== putative adenine nucleotide translocator (TGGT1_249900) in Toxoplasma gondii ==

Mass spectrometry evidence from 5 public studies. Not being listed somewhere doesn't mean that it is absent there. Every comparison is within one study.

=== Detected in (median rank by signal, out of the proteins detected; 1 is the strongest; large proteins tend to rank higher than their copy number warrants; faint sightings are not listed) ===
• tachyzoites | rank 42 of 4400 (3 studies, 35 to 44)
• cultured cells | rank 97 of 2600 (1 study)

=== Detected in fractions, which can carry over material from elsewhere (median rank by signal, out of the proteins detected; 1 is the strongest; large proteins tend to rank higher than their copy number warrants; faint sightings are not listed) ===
• tachyzoites, cytoskeleton | rank 6 of 980 (1 study)